== Chlorocebus sabaeus SEC23A Protein transport protein SEC23 ==

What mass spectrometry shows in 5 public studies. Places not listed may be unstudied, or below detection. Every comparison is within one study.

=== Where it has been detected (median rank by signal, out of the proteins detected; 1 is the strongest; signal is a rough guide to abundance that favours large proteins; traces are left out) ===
• Vero E6 cells (Chlorocebus sabaeus with Severe acute respiratory syndrome coronavirus 2) | no. 590 of 4300 (4 studies, 520 to 2600)
• COS-7 cells | no. 910 of 7900 (1 study)
• Vero E6 cells | no. 1600 of 5100 (2 studies, 400 to 2800)